**PF3D7_1467800 – IMS import disulfide relay-system CHCH-CHCH-like Cx9C domain-containing protein in Plasmodium falciparum**

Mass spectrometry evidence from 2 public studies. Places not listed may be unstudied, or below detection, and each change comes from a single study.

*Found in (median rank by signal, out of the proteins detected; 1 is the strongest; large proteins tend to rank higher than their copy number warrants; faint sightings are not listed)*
  gametocytes	#1600 of 4300 (1 study)
  cultured cells	#2500 of 4100 (1 study)
  asexual blood stage (Plasmodium falciparum with Homo sapiens)	#3800 of 5900 (1 study)

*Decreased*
  GD1 knockout vs wild type, day 3 [Plasmodium falciparum gametocytes in cultured human red blood cells]: 1.6-fold (n=5)
  GD1 knockout vs wild type, day 5 [Plasmodium falciparum gametocytes in cultured human red blood cells]: 1.7-fold (n=5)